OTUB2 (Ubiquitin thioesterase OTUB2) in Homo sapiens [Q96DC9]

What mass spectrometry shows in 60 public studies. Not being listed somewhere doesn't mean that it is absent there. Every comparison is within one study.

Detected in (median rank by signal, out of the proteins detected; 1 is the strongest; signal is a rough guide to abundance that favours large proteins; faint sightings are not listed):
- hair shaft  no. 270 of 440 (1 study)
- semen  no. 570 of 1800 (1 study)
- seminal plasma  no. 400 of 780 (1 study)
- sperm  no. 920 of 3300 (8 studies, middle half 520 to 1200)
- stratum corneum  no. 960 of 3500 (1 study)
- JJN-3 cells  no. 1500 of 8400 (1 study)
- LS180 cells  no. 2100 of 11000 (1 study)
- melanoma  no. 1900 of 7300 (1 study)
- skin organoid epidermis  no. 1900 of 7100 (1 study)
- MDA-MB-468 cells  no. 2600 of 11000 (1 study)
- organotypic epidermis  no. 2800 of 6700 (1 study)
- skin  no. 2000 of 3400 (1 study)
- LM2 cells  no. 3200 of 7400 (1 study)
- BT-474 cells  no. 2800 of 5600 (1 study)
- HCT116 cells  no. 3700 of 9900 (2 studies, 1300 to 6100)
- LP-1 cells  no. 3500 of 8100 (1 study)
- testis  no. 3100 of 5700 (1 study)
- MDA-MB-231 cells  no. 3200 of 6200 (3 studies, 2600 to 4700)
- urothelial tumor cells  no. 2500 of 3700 (1 study)
- urothelial tumoroids  no. 2600 of 3800 (1 study)
- JHOC-5 cells  no. 3600 of 6900 (2 studies, 2300 to 4900)
- HT-1080 cells  no. 3300 of 5000 (1 study)
- Calu-3 cells (Homo sapiens with Severe acute respiratory syndrome coronavirus 2)  no. 4100 of 7400 (2 studies, 3400 to 4900)
- Huh7 cells  no. 4700 of 9800 (3 studies, 2200 to 4700)
- SK-MEL-28 cells  no. 5000 of 11000 (1 study)
- jejunal enteroids  no. 4000 of 6700 (1 study)
- OPM-2 cells  no. 4500 of 8100 (1 study)
- 2-cell embryo  no. 4000 of 6100 (1 study)
- T47D cells  no. 3900 of 5600 (1 study)
- induced pluripotent stem cells  no. 4600 of 7900 (1 study)
- Calu-3 cells  no. 4500 of 7400 (1 study)
- patient-derived tumoroids  no. 4400 of 6600 (1 study)
- HT-29 cells  no. 4800 of 7500 (1 study)
- GAMG cells  no. 4800 of 7400 (1 study)
- PANC-1 cells  no. 5400 of 8600 (1 study)
- Caco-2 cells  no. 5200 of 7400 (1 study)
- kidney tubular epithelial cells  no. 6000 of 9200 (1 study)
- PSN1 cells  no. 6100 of 8900 (1 study)

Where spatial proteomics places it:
- cytosol  NCI-H1975 cells, HEK293 cells

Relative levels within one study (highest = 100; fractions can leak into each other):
- HCC1954 cells 100, HCC1569 cells 37, HCC1187 cells 37, BT-549 cells 32, down to SK-BR-3 cells 20
- MDA-MB-231 cells 100, MDA-MB-453 cells 89, HCC2157 cells 78, BT-549 cells 76, down to HCC1599 cells 36
- MOLT-3 cells 100, Jurkat cells 87, A3 cells 84, ALL-PO cells 62, down to DND-41 cells 8
- fractions of HEK293T cells: REEP5-positive ER membrane vesicles 100, whole 15, microsomes 14

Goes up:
- primary normal human bronchial epithelial cells (NHBE) grown in culture; SARS-CoV infection vs mock, both vehicle-treated: 1.6× (n=6)
- embryoid bodies differentiated from human HS980 embryonic stem cells vs human HS980 embryonic stem cells; embryoid body differentiation vs undifferentiated stem cells: 2.1× (n=3)
- human HEK293T cells; chronic heat stress 39 °C for 4 days vs 37 °C, wild type: 2.1× (n=3)
- human HEK293T cells; chronic heat stress 39 °C for 4 days vs 37 °C, Hsp90β knockout: 2.1× (n=3)
- human IMR90 lung fibroblasts; replicative senescence vs proliferative cells: quantified only in Senescent (n=4)
- human IMR90 lung fibroblasts; replicative senescence vs proliferative, both treated with 8 uM Bortezomib for 4 h: 2.2× (n=4)
- human MDA-MB-231 breast cancer cells; palbociclib (7 days) vs DMSO, serum-free medium for the last 24 h: 1.4× (n=3)
- human NCI-H660 cells; compound T (48 h) vs DMSO: 1.5× (n=3)

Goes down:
- human HCT-116 colon cancer cells; CB039 (24 h) vs DMSO: 1.6× (n=4)
- human HEK293T cells; ATP5PD knockout vs wild type: quantified only in wild type (n=3)
- human Ff-I01 iPSCs differentiated into hepatocyte-like cells in 2D culture; day 11 of differentiation vs day 0 iPSCs: 1.6× (n=3)
- human Ff-I01 iPSCs differentiated into hepatocyte-like cells in 2D culture; day 13 of differentiation vs day 0 iPSCs: 1.7× (n=3)
- human jejunal enteroids derived from adult stem cells; apical-out suspension culture vs Matrigel culture, both in differentiation medium for 6 days: 2.9× (n=4)
- IL-2 expanded human MAIT cells isolated from blood and cultured; stimulation (anti-CD3/CD28, IL-12, IL-18, 18 h) vs IL-2 only: 1.6× (n=4)
- human MDA-MB-231 breast cancer cells; WEHI-092 (10 µM, 24 h) vs DMSO: 2× (n=5)
- human MDA-MB-231 breast cancer cells; WEHI-092 (24 h) vs DMSO: 2× (n=5)
- human NCI-H1944 lung adenocarcinoma cells; IFN-γ (48 h) vs no IFN-γ, both with negative control siRNA: 1.4× (n=3)
- human NCI-H1944 lung adenocarcinoma cells; IFN-γ (48 h) vs no IFN-γ, both with PTP4A1 siRNA: 1.3× (n=3)
- human PANC-1 pancreatic cancer cells; PRLX-93936 (500 nM, 10 h) vs DMSO: 1.6× (n=3)
- human PANC-1 pancreatic cancer cells; RMC-7977 (24 h) vs DMSO: 1.6× (n=3)
- human PANC-1 pancreatic cancer cells; RMC-7977 (168 h) vs DMSO: 3.4× (n=3)

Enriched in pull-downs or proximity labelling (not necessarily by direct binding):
- anti-HA pull-downs of lysate from human BT549 breast cancer cells; HA-Ub-VME probe pull-down vs no-probe control: quantified only in HA-Ub-VME probe (n=2)
- anti-HA pull-downs from human SH-SY5Y neuroblastoma cell lysates; HA-Ub-PA probe pull-down vs no-probe control: quantified only in probe, DMSO (n=2)